# Spironolactone (10 µM) versus solvent in human MM1.S multiple myeloma cells

MM1.S myeloma cells were treated for 24 hours with 10 µM spironolactone or ethanol solvent, and whole-cell proteins were compared. Spironolactone is a clinically used antagonist of the mineralocorticoid receptor, a steroid receptor closely related to the glucocorticoid receptor. It also has anti-androgen activity.

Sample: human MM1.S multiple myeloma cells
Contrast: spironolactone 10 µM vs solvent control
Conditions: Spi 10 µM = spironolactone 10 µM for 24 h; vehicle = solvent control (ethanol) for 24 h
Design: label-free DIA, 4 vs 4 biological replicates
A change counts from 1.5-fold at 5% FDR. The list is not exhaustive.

Of 5397 proteins compared, none was higher and 1 lower in “Spi 10 µM” than in “vehicle”.

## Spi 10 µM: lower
Symbol,Protein name,Fold change
RRM2,Ribonucleoside-diphosphate reductase subunit M2,1.7-fold

Spironolactone alone had a modest effect on the proteome at this time point. The ribonucleotide reductase subunit RRM2, needed to make DNA building blocks, fell clearly enough to pass the significance test.